Title: igl (Igloo, isoform A) in Drosophila melanogaster

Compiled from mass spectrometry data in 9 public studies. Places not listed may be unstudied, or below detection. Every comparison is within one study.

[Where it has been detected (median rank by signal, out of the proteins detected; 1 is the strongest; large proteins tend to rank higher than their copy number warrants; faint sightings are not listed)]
head [#240 of 5300 (3 studies, 160 to 480)]
whole body [#1300 of 3100 (3 studies, 700 to 4100)]
larva [#2400 of 5100 (2 studies, 1500 to 3300)]
prepupa [#3800 of 6900 (1 study)]

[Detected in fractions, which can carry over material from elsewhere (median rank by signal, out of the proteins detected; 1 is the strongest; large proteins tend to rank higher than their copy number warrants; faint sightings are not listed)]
brain, mitochondria [#51 of 2000 (1 study)]

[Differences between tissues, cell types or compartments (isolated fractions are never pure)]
Drosophila melanogaster; jump muscle vs flight muscle: 1.5-fold higher (n=2)